Title: DAPK1 death associated protein kinase 1, Sus scrofa

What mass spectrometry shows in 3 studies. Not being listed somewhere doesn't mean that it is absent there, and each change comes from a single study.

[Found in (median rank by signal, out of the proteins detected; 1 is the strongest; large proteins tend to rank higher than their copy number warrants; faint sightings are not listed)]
caudate nucleus [no. 1800 of 5100 (1 study)]
cerebral cortex [no. 2800 of 4600 (1 study)]
liver [no. 3800 of 5600 (1 study)]

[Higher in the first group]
longissimus dorsi muscle of large-body Lijiang pigs | 6 months vs 0 months old, large-body Lijiang pigs | 4.4× (n=3)
longissimus dorsi muscle of small-body Lijiang pigs | 6 months vs 0 months old, small-body Lijiang pigs | 4.3× (n=3)